**Pseudomonas aeruginosa Probable sigma-70 factor, ECF subfamily (PA3285)**

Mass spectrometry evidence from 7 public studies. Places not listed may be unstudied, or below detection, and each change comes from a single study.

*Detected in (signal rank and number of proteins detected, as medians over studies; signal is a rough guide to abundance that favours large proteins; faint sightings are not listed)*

- cultured cells (Pseudomonas aeruginosa with Pseudomonas phage WCHPA-P1)  #1300 of 3400 (1 study)
- cultured cells (Pseudomonas aeruginosa with Pseudomonas phage phiKZ)  #1600 of 3000 (2 studies, 1300 to 1900)
- cultured cells  #1900 of 3300 (5 studies, 680 to 2600)

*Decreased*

- Pseudomonas aeruginosa cultured in LB medium to early stationary phase | oxaborole-resistant mutant 10 vs wild type | 1.5× (n=4)